== Pseudomonas aeruginosa rRNA methyltransferase (rrmA) ==

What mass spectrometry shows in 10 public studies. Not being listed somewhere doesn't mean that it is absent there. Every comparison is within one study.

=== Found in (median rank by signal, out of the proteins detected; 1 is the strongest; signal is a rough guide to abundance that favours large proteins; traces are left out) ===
* cultured cells	rank 1900 of 3500 (8 studies, middle half 1400 to 2200)
* cultured cells (Pseudomonas aeruginosa with Pseudomonas phage phiKZ)	rank 1800 of 3000 (2 studies)
* cultured cells (Pseudomonas aeruginosa with Pseudomonas phage WCHPA-P1)	rank 2300 of 3400 (1 study)

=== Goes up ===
* Pseudomonas aeruginosa UCBPP-PA14 cells in MOPS minimal medium | nutrient-replete growth vs 48 h nitrogen starvation | 2.3x (n=4)